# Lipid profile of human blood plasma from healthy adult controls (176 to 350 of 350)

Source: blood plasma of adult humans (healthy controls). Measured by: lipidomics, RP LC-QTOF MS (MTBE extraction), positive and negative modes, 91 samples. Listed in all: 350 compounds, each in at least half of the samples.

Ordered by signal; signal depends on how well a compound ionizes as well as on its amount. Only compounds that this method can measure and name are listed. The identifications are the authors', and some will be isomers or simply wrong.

* TG 44:1
* LPC 15:0
* PC O-40:5
* GlcCer 41:1;O2
* PC O-40:7
* TG 44:0
* CAR 10:0
* SM 32:2;O2
* Cer 38:1
* GlcCer 42:2;O2
* LPC P-16:0 or LPC O-16:1
* PC 33:0
* PC O-40:8
* PC 31:0
* CE 20:5
* CAR 16:0
* Cer 42:0;O2
* FA 15:0
* TG 53:5
* LPE 18:2
* DG 38:5
* FA 20:2
* TG 56:2
* Dihomo-gamma-linolenic acid
* CAR 18:2
* FA 24:0
* PE 36:2
* SM 36:3;O2
* PC P-32:1 or PC O-32:2
* CE 20:2
* GlcCer 34:1;O2
* PC O-34:4
* PC 38:7
* SM 43:1;O2
* TG 55:6
* LPC O-16:0
* PC 37:6
* TG 49:3
* CAR 10:1
* SM 40:0;O2
* LPE 20:4
* FA 12:0
* Cer 38:1;O2
* PC 36:6
* CAR 14:1
* Cer 39:1;O2
* SM 30:1;O2
* CAR 12:0
* PE P-40:5 or PE O-40:6
* PC P-36:1 or PC O-36:2
* TG 58:2
* PE O-34:2
* Cer 36:1;O2
* GlcCer 14:1;O2/20:0;O
* TG 56:1
* TG 54:8
* DG 36:1
* CAR 12:1
* LPC P-18:0 or LPC O-18:1
* SM 32:0;O2
* Cer 40:2;O2
* TG 49:0
* LPC 20:5
* TG 53:1
* PC P-42:3 or PC O-42:4
* PC 39:4
* DG 38:6
* TG 58:1
* TG 42:0
* CE 16:0
* SM 34:0
* TG 44:2
* PC 38:2
* TG 60:11
* LPC 22:5
* FA 14:1
* DG 32:1
* CAR 18:0
* TG 49:2
* PC O-34:0
* Cer 34:0;O2
* FA 22:0
* CAR 8:0
* CAR 14:2
* LPC 18:3
* EPA
* DG 34:3
* TG 46:3
* GlcCer 38:1;O2
* PC 16:0_9:0;CHO
* Cer 32:1;O2
* TG 58:5
* PE 36:1
* TG 58:3
* TG 42:1
* PE O-40:5
* LPE 18:0
* TG 51:5
* TG 60:2
* TG 40:0
* Nervonic acid
* PC O-44:6
* LPE 16:0
* CE 18:0
* Cer 34:2;O2
* PE O-36:2 or PE P-36:1
* SM 44:2;O2
* PE O-40:4
* PC 42:5
* LPC 17:1
* PC O-34:2
* Cer 33:1;O2
* PC 28:0
* TG 55:2
* TG 46:4
* PE P-36:1 or PE O-36:2
* TG 46:0
* PC O-44:5 or PC P-44:4
* TG 60:12
* LPC 20:0
* Cer 43:1;O2
* LacCer 18:1;O2/24:1
* PE P-40:4 or PE O-40:5
* TG 58:4
* TG 50:6
* LPE 22:6
* SM 37:1;O2
* TG 56:10
* PC 42:10
* TG 57:2
* PC 42:6
* TG 48:5
* TG 60:3
* TG 55:1
* FA 20:3
* PE 36:3
* PE O-34:2 or PE P-34:1
* DG 36:5
* TG 60:1
* DG 32:0
* PE 34:1
* PC P-40:3 or PC O-40:4
* TG 57:1
* LPC 22:4
* TG 53:0
* PC 31:1
* PE O-38:3
* Cer 40:0;O2
* TG 42:2
* TG 62:2
* TG 59:2
* TG 59:3
* FA 10:0
* SM 40:3;O2
* TG 60:4
* TG 40:1
* DG 34:1
* TG 60:6
* TG 62:1
* Cer 44:1;O2
* TG 64:2
* PE 38:2
* TG 48:6
* TG 54:9
* LPC 20:1
* CE 22:2
* LPC 20:2
* TG 62:4
* SM 42:0;O2
* TG 64:3
* CE 14:0
* TG 62:3
* TG 42:3
* SM 38:0;O2
* TG 46:5